# ELMOD2 ELMO domain-containing protein in Gallus gallus [E1C592]

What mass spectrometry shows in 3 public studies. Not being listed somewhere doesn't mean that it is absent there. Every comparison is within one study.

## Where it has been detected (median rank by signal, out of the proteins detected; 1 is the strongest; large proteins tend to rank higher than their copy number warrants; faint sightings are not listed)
- brain	#2300 of 6300 (1 study)
- chondrogenic micromass culture	#3100 of 5900 (1 study)

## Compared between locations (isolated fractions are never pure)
- migrasomes (collagen) vs cell body — Gallus gallus embryo cells — 3.7-fold higher (n=3)